SAOUHSC_00523 MTS domain-containing protein in Staphylococcus aureus [Q2G0N7]

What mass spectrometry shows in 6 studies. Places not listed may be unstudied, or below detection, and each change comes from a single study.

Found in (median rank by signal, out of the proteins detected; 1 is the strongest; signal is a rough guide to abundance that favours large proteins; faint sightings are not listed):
  cultured cells; #770 of 1500 (5 studies, 610 to 1000)

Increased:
  monensin-resistant mutant 1 vs susceptible parent strain [Staphylococcus aureus USA300 JE2 strains grown in Mueller-Hinton broth]: 1.3× (n=2)
  monensin-resistant mutant 3 vs susceptible parent strain [Staphylococcus aureus USA300 JE2 strains grown in Mueller-Hinton broth]: 1.5× (n=2)